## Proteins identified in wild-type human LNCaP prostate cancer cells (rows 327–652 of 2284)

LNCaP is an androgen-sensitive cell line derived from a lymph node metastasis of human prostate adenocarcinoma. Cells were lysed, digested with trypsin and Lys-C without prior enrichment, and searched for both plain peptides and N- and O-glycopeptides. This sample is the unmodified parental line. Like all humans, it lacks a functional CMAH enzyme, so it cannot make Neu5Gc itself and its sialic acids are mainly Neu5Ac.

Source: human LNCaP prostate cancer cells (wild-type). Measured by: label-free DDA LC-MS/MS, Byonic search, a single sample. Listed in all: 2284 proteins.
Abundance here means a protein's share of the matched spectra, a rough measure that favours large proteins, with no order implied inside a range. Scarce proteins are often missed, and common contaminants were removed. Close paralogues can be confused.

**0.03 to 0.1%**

| gene name | protein |
| --- | --- |
| ABHD10 | Palmitoyl-protein thioesterase ABHD10, mitochondrial |
| ABHD11 | sn-1-specific diacylglycerol lipase ABHD11 |
| ACAA1 | 3-ketoacyl-CoA thiolase, peroxisomal |
| ACADM | Medium-chain specific acyl-CoA dehydrogenase, mitochondrial |
| ACADSB | Short/branched chain specific acyl-CoA dehydrogenase, mitochondrial |
| ACIN1 | Apoptotic chromatin condensation inducer in the nucleus |
| ACOT1 | Acyl-coenzyme A thioesterase 1 |
| ACOX1 | Peroxisomal acyl-coenzyme A oxidase 1 |
| ADAR | Double-stranded RNA-specific adenosine deaminase |
| AFG3L2 | Mitochondrial inner membrane m-AAA protease component AFG3L2 |
| AIDA | Axin interactor, dorsalization-associated protein |
| AIMP1 | Aminoacyl tRNA synthase complex-interacting multifunctional protein 1 |
| AKR1A1 | Aldo-keto reductase family 1 member A1 |
| ALDH18A1 | Delta-1-pyrroline-5-carboxylate synthase |
| ALDH1B1 | Aldehyde dehydrogenase X, mitochondrial |
| ALDH9A1 | 4-trimethylaminobutyraldehyde dehydrogenase |
| ANK3 | Ankyrin-3 |
| ANP32B | Acidic leucine-rich nuclear phosphoprotein 32 family member B |
| ANXA6 | Annexin A6 |
| AP2B1 | AP-2 complex subunit beta |
| ATAD3A | ATPase family AAA domain-containing protein 3A |
| ATL3 | Atlastin-3 |
| ATP2A2 | Sarcoplasmic/endoplasmic reticulum calcium ATPase 2 |
| ATP5MG | ATP synthase F(0) complex subunit g, mitochondrial |
| BCAP31 | B-cell receptor-associated protein 31 |
| BCLAF1 | Bcl-2-associated transcription factor 1 |
| BSG | Basigin |
| BTF3L4 | Transcription factor BTF3 homolog 4 |
| CALD1 | Caldesmon |
| CAND1 | Cullin-associated NEDD8-dissociated protein 1 |
| CAP1 | Adenylyl cyclase-associated protein 1 |
| CAPRIN1 | Caprin-1 |
| CAPZA1 | F-actin-capping protein subunit alpha-1 |
| CBR1 | Carbonyl reductase [NADPH] 1 |
| CCAR1 | Cell division cycle and apoptosis regulator protein 1 |
| CCDC47 | PAT complex subunit CCDC47 |
| CCT7 | T-complex protein 1 subunit eta |
| CD9 | CD9 antigen |
| CDC5L | Cell division cycle 5-like protein |
| CDH1 | Cadherin-1 |
| CHD4 | Chromodomain-helicase-DNA-binding protein 4 |
| CLPP | ATP-dependent Clp protease proteolytic subunit, mitochondrial |
| CLPX | ATP-dependent clpX-like chaperone, mitochondrial |
| COPA | Coatomer subunit alpha |
| COPB1 | Coatomer subunit beta |
| COPB2 | Coatomer subunit beta' |
| COX5A | Cytochrome c oxidase subunit 5A, mitochondrial |
| COX5B | Cytochrome c oxidase subunit 5B, mitochondrial |
| CPNE3 | Copine-3 |
| CSE1L | Exportin-2 |
| CSTB | Cystatin-B |
| CTTN | Src substrate cortactin |
| CYC1 | Cytochrome c1, heme protein, mitochondrial |
| DAP3 | Small ribosomal subunit protein mS29 |
| DARS1 | Aspartate--tRNA ligase, cytoplasmic |
| DBI | Acyl-CoA-binding protein |
| DCXR | L-xylulose reductase |
| DDOST | Dolichyl-diphosphooligosaccharide--protein glycosyltransferase 48 kDa subunit |
| DDX3X | ATP-dependent RNA helicase DDX3X |
| DDX42 | ATP-dependent RNA helicase DDX42 |
| DDX6 | Probable ATP-dependent RNA helicase DDX6 |
| DECR1 | 2,4-dienoyl-CoA reductase [(3E)-enoyl-CoA-producing], mitochondrial |
| DEK | Protein DEK |
| DHRS7 | Dehydrogenase/reductase SDR family member 7 |
| DHX15 | ATP-dependent RNA helicase DHX15 |
| DKC1 | H/ACA ribonucleoprotein complex subunit DKC1 |
| DLD | Dihydrolipoyl dehydrogenase, mitochondrial |
| DNAJA2 | DnaJ homolog subfamily A member 2 |
| DNAJA3 | DnaJ homolog subfamily A member 3, mitochondrial |
| DNAJB1 | DnaJ homolog subfamily B member 1 |
| DNM1L | Dynamin-1-like protein |
| DPP3 | Dipeptidyl peptidase 3 |
| DSP | Desmoplakin |
| ECI1 | Enoyl-CoA delta isomerase 1, mitochondrial |
| ECPAS | Proteasome adapter and scaffold protein ECM29 |
| EEA1 | Early endosome antigen 1 |
| EEF1B2 | Elongation factor 1-beta |
| EFTUD2 | 116 kDa U5 small nuclear ribonucleoprotein component |
| EIF2S2 | Eukaryotic translation initiation factor 2 subunit 2 |
| EIF2S3 | Eukaryotic translation initiation factor 2 subunit 3 |
| EIF3B | Eukaryotic translation initiation factor 3 subunit B |
| EIF3C | Eukaryotic translation initiation factor 3 subunit C |
| EIF3L | Eukaryotic translation initiation factor 3 subunit L |
| EIF4A3 | Eukaryotic initiation factor 4A-III |
| EIF4G2 | Eukaryotic translation initiation factor 4 gamma 2 |
| EIF4H | Eukaryotic translation initiation factor 4H |
| EIF5A | Eukaryotic translation initiation factor 5A-1 |
| ENDOD1 | Endonuclease domain-containing 1 protein |
| ESYT1 | Extended synaptotagmin-1 |
| EWSR1 | RNA-binding protein EWS |
| FAM162A | Protein FAM162A |
| FARSA | Phenylalanine--tRNA ligase alpha subunit |
| FARSB | Phenylalanine--tRNA ligase beta subunit |
| FLNA | Filamin-A |
| FLNB | Filamin-B |
| FLOT1 | Flotillin-1 |
| FUS | RNA-binding protein FUS |
| G3BP1 | Ras GTPase-activating protein-binding protein 1 |
| GAA | Lysosomal alpha-glucosidase |
| GADD45GIP1 | Large ribosomal subunit protein mL64 |
| GATD3 | Glutamine amidotransferase-like class 1 domain-containing protein 3, mitochondrial |
| GBA1 | Lysosomal acid glucosylceramidase |
| GCSH | Glycine cleavage system H protein, mitochondrial |
| GFM1 | Elongation factor G, mitochondrial |
| GNL3 | Guanine nucleotide-binding protein-like 3 |
| GOLGB1 | Golgin subfamily B member 1 |
| GRHPR | Glyoxylate reductase/hydroxypyruvate reductase |
| GRPEL1 | GrpE protein homolog 1, mitochondrial |
| GRSF1 | G-rich sequence factor 1 |
| GSR | Glutathione reductase, mitochondrial |
| GSS | Glutathione synthetase |
| H1-10 | Histone H1.10 |
| H2AX | Histone H2AX |
| HARS1 | Histidine--tRNA ligase, cytoplasmic |
| HDLBP | Vigilin |
| HEXB | Beta-hexosaminidase subunit beta |
| HK1 | Hexokinase-1 |
| HM13 | Signal peptide peptidase |
| HNRNPUL2 | Heterogeneous nuclear ribonucleoprotein U-like protein 2 |
| HSDL2 | Hydroxysteroid dehydrogenase-like protein 2 |
| IARS2 | Isoleucine--tRNA ligase, mitochondrial |
| IQGAP1 | Ras GTPase-activating-like protein IQGAP1 |
| ITGB1 | Integrin beta-1 |
| JPT1 | Jupiter microtubule associated homolog 1 |
| JPT2 | Jupiter microtubule associated homolog 2 |
| KARS1 | Lysine--tRNA ligase |
| KIF5B | Kinesin-1 heavy chain |
| LAD1 | Ladinin-1 |
| LAMP2 | Lysosome-associated membrane glycoprotein 2 |
| LAP3 | Cytosol aminopeptidase |
| LARS1 | Leucine--tRNA ligase, cytoplasmic |
| LMAN2 | Vesicular integral-membrane protein VIP36 |
| LMNB2 | Lamin-B2 |
| LRBA | Lipopolysaccharide-responsive and beige-like anchor protein |
| MAGOHB | Protein mago nashi homolog 2 |
| MANF | Mesencephalic astrocyte-derived neurotrophic factor |
| MAPRE1 | Microtubule-associated protein RP/EB family member 1 |
| MARCKS | Myristoylated alanine-rich C-kinase substrate |
| MARCKSL1 | MARCKS-related protein |
| MARS1 | Methionine--tRNA ligase, cytoplasmic |
| MAVS | Mitochondrial antiviral-signaling protein |
| MCM6 | DNA replication licensing factor MCM6 |
| MCM7 | DNA replication licensing factor MCM7 |
| MDH1 | Malate dehydrogenase, cytoplasmic |
| ME2 | NAD-dependent malic enzyme, mitochondrial |
| MIF | Macrophage migration inhibitory factor |
| MMUT | Methylmalonyl-CoA mutase, mitochondrial |
| MRPL19 | Large ribosomal subunit protein bL19m |
| MRPL37 | Large ribosomal subunit protein mL37 |
| MRPL45 | Large ribosomal subunit protein mL45 |
| MRPS22 | Small ribosomal subunit protein mS22 |
| MT-CO2 | Cytochrome c oxidase subunit 2 |
| MTCH2 | Mitochondrial carrier homolog 2 |
| MYH10 | Myosin-10 |
| MYL6 | Myosin light polypeptide 6 |
| MYO1C | Unconventional myosin-Ic |
| NACA | Nascent polypeptide-associated complex subunit alpha, muscle-specific form |
| NADK2 | NAD kinase 2, mitochondrial |
| NANS | N-acetylneuraminate-9-phosphate synthase |
| NAP1L1 | Nucleosome assembly protein 1-like 1 |
| NAP1L4 | Nucleosome assembly protein 1-like 4 |
| NASP | Nuclear autoantigenic sperm protein |
| NAT10 | RNA cytidine acetyltransferase |
| NCSTN | Nicastrin |
| NDUFA12 | NADH dehydrogenase [ubiquinone] 1 alpha subcomplex subunit 12 |
| NDUFA8 | NADH dehydrogenase [ubiquinone] 1 alpha subcomplex subunit 8 |
| NDUFB9 | NADH dehydrogenase [ubiquinone] 1 beta subcomplex subunit 9 |
| NDUFS2 | NADH dehydrogenase [ubiquinone] iron-sulfur protein 2, mitochondrial |
| NDUFS3 | NADH dehydrogenase [ubiquinone] iron-sulfur protein 3, mitochondrial |
| NDUFS4 | NADH dehydrogenase [ubiquinone] iron-sulfur protein 4, mitochondrial |
| NHERF1 | Na(+)/H(+) exchange regulatory cofactor NHE-RF1 |
| NOLC1 | Nucleolar and coiled-body phosphoprotein 1 |
| NOMO1 | BOS complex subunit NOMO1 |
| NPEPPS | Puromycin-sensitive aminopeptidase |
| NQO1 | NAD(P)H dehydrogenase [quinone] 1 |
| NUCB2 | Nucleobindin-2 |
| NUDT19 | Acyl-coenzyme A diphosphatase NUDT19 |
| NUP205 | Nuclear pore complex protein Nup205 |
| NUP93 | Nuclear pore complex protein Nup93 |
| OCLN | Occludin |
| OGDH | 2-oxoglutarate dehydrogenase complex component E1 |
| OPA1 | Dynamin-like GTPase OPA1, mitochondrial |
| OSBP | Oxysterol-binding protein 1 |
| PABPN1 | Polyadenylate-binding protein 2 |
| PAICS | Bifunctional phosphoribosylaminoimidazole carboxylase/phosphoribosylaminoimidazole succinocarboxamide synthetase |
| PAK2 | Serine/threonine-protein kinase PAK 2 |
| PCBP1 | Poly(rC)-binding protein 1 |
| PCNA | Proliferating cell nuclear antigen |
| PDHB | Pyruvate dehydrogenase E1 component subunit beta, mitochondrial |
| PDHX | Pyruvate dehydrogenase protein X component, mitochondrial |
| PDXDC1 | Pyridoxal-dependent decarboxylase domain-containing protein 1 |
| PGAM5 | Serine/threonine-protein phosphatase PGAM5, mitochondrial |
| PGD | 6-phosphogluconate dehydrogenase, decarboxylating |
| PGM2 | Phosphopentomutase |
| PITRM1 | Presequence protease, mitochondrial |
| PKP3 | Plakophilin-3 |
| PNPT1 | Polyribonucleotide nucleotidyltransferase 1, mitochondrial |
| POLDIP3 | Polymerase delta-interacting protein 3 |
| PPA2 | Inorganic pyrophosphatase 2, mitochondrial |
| PPP1R10 | Serine/threonine-protein phosphatase 1 regulatory subunit 10 |
| PRKCSH | Glucosidase 2 subunit beta |
| PRPF8 | Pre-mRNA-processing-splicing factor 8 |
| PRRC2A | Protein PRRC2A |
| PSAT1 | Phosphoserine aminotransferase |
| PSMA1 | Proteasome subunit alpha type-1 |
| PSMA5 | Proteasome subunit alpha type-5 |
| PSMA7 | Proteasome subunit alpha type-7 |
| PSMB1 | Proteasome subunit beta type-1 |
| PSMB4 | Proteasome subunit beta type-4 |
| PSMC1 | 26S proteasome regulatory subunit 4 |
| PSMC2 | 26S proteasome regulatory subunit 7 |
| PSMC3 | 26S proteasome regulatory subunit 6A |
| PSMD1 | 26S proteasome non-ATPase regulatory subunit 1 |
| PSMD11 | 26S proteasome non-ATPase regulatory subunit 11 |
| PSMD13 | 26S proteasome non-ATPase regulatory subunit 13 |
| PSMD2 | 26S proteasome non-ATPase regulatory subunit 2 |
| PSMD3 | 26S proteasome non-ATPase regulatory subunit 3 |
| PSMD6 | 26S proteasome non-ATPase regulatory subunit 6 |
| PSMD7 | 26S proteasome non-ATPase regulatory subunit 7 |
| PTMA | Prothymosin alpha |
| PURA | Transcriptional activator protein Pur-alpha |
| PYCR2 | Pyrroline-5-carboxylate reductase 2 |
| RAB11B | Ras-related protein Rab-11B |
| RAB14 | Ras-related protein Rab-14 |
| RAB5C | Ras-related protein Rab-5C |
| RAD23B | UV excision repair protein RAD23 homolog B |
| RALY | RNA-binding protein Raly |
| RAN | GTP-binding nuclear protein Ran |
| RANBP2 | E3 SUMO-protein ligase RanBP2 |
| RANGAP1 | Ran GTPase-activating protein 1 |
| RARS1 | Arginine--tRNA ligase, cytoplasmic |
| RBM14 | RNA-binding protein 14 |
| RBM25 | RNA-binding protein 25 |
| RCC1 | Regulator of chromosome condensation |
| RDX | Radixin |
| RPA1 | Replication protein A 70 kDa DNA-binding subunit |
| RPL10 | Large ribosomal subunit protein uL16 |
| RPL12 | Large ribosomal subunit protein uL11 |
| RPL14 | Large ribosomal subunit protein eL14 |
| RPL18A | Large ribosomal subunit protein eL20 |
| RPL19 | Large ribosomal subunit protein eL19 |
| RPL21 | Large ribosomal subunit protein eL21 |
| RPL27A | Large ribosomal subunit protein uL15 |
| RPL3 | Large ribosomal subunit protein uL3 |
| RPS10 | Small ribosomal subunit protein eS10 |
| RPS12 | Small ribosomal subunit protein eS12 |
| RPS17 | Small ribosomal subunit protein eS17 |
| RPS20 | Small ribosomal subunit protein uS10 |
| RPS21 | Small ribosomal subunit protein eS21 |
| RPS26 | Small ribosomal subunit protein eS26 |
| RPS5 | Small ribosomal subunit protein uS7 |
| RPS6 | Small ribosomal subunit protein eS6 |
| RRS1 | Ribosome biogenesis regulatory protein homolog |
| RTN4 | Reticulon-4 |
| RUVBL1 | RuvB-like 1 |
| RUVBL2 | RuvB-like 2 |
| SCAMP1 | Secretory carrier-associated membrane protein 1 |
| SCAMP3 | Secretory carrier-associated membrane protein 3 |
| SCARB2 | Lysosome membrane protein 2 |
| SCFD1 | Sec1 family domain-containing protein 1 |
| SCP2 | Sterol carrier protein 2 |
| SDF4 | 45 kDa calcium-binding protein |
| SDHA | Succinate dehydrogenase [ubiquinone] flavoprotein subunit, mitochondrial |
| SEC16A | Protein transport protein Sec16A |
| SEC22B | Vesicle-trafficking protein SEC22b |
| SEPTIN7 | Septin-7 |
| SEPTIN9 | Septin-9 |
| SERBP1 | SERPINE1 mRNA-binding protein 1 |
| SET | Protein SET |
| SF1 | Splicing factor 1 |
| SF3A3 | Splicing factor 3A subunit 3 |
| SF3B3 | Splicing factor 3B subunit 3 |
| SLC1A5 | Neutral amino acid transporter B(0) |
| SLC25A4 | ADP/ATP translocase 1 |
| SLC25A6 | ADP/ATP translocase 3 |
| SLC3A2 | Amino acid transporter heavy chain SLC3A2 |
| SMARCA5 | SWI/SNF-related matrix-associated actin-dependent regulator of chromatin subfamily A member 5 |
| SMC1A | Structural maintenance of chromosomes protein 1A |
| SNRNP200 | U5 small nuclear ribonucleoprotein 200 kDa helicase |
| SNRPA | U1 small nuclear ribonucleoprotein A |
| SON | Protein SON |
| SQOR | Sulfide:quinone oxidoreductase, mitochondrial |
| SRRM2 | Serine/arginine repetitive matrix protein 2 |
| SRSF3 | Serine/arginine-rich splicing factor 3 |
| SSB | Lupus La protein |
| SSBP1 | Single-stranded DNA-binding protein, mitochondrial |
| SSR1 | Translocon-associated protein subunit alpha |
| ST13 | Hsc70-interacting protein |
| STEAP2 | Metalloreductase STEAP2 |
| STIM1 | Stromal interaction molecule 1 |
| SUCLG1 | Succinate--CoA ligase [ADP/GDP-forming] subunit alpha, mitochondrial |
| TAGLN2 | Transgelin-2 |
| TCOF1 | Treacle protein |
| TFG | Protein TFG |
| TFRC | Transferrin receptor protein 1 |
| THRAP3 | Thyroid hormone receptor-associated protein 3 |
| TIMM44 | Mitochondrial import inner membrane translocase subunit TIM44 |
| TJP1 | Tight junction protein 1 |
| TLN1 | Talin-1 |
| TNKS1BP1 | 182 kDa tankyrase-1-binding protein |
| TOMM70 | Mitochondrial import receptor subunit TOM70 |
| TOP1 | DNA topoisomerase 1 |
| TPD52 | Tumor protein D52 |
| TPD52L2 | Tumor protein D54 |
| TPT1 | Translationally-controlled tumor protein |
| TSFM | Elongation factor Ts, mitochondrial |
| TXNDC5 | Thioredoxin domain-containing protein 5 |
| UBE2N | Ubiquitin-conjugating enzyme E2 N |
| UBE2V2 | Ubiquitin-conjugating enzyme E2 variant 2 |
| UBQLN2 | Ubiquilin-2 |
| UGDH | UDP-glucose 6-dehydrogenase |
| UGGT1 | UDP-glucose:glycoprotein glucosyltransferase 1 |
| UQCRC1 | Cytochrome b-c1 complex subunit 1, mitochondrial |
| USO1 | General vesicular transport factor p115 |
| USP14 | Ubiquitin carboxyl-terminal hydrolase 14 |
| USP5 | Ubiquitin carboxyl-terminal hydrolase 5 |
| UTRN | Utrophin |
| VAPB | Vesicle-associated membrane protein-associated protein B/C |
| VARS1 | Valine--tRNA ligase |
| VAT1 | Synaptic vesicle membrane protein VAT-1 homolog |
| VTA1 | Vacuolar protein sorting-associated protein VTA1 homolog |
| YARS1 | Tyrosine--tRNA ligase, cytoplasmic |
| YWHAB | 14-3-3 protein beta/alpha |
| YWHAG | 14-3-3 protein gamma |
| YWHAQ | 14-3-3 protein theta |
| ZFR | Zinc finger RNA-binding protein |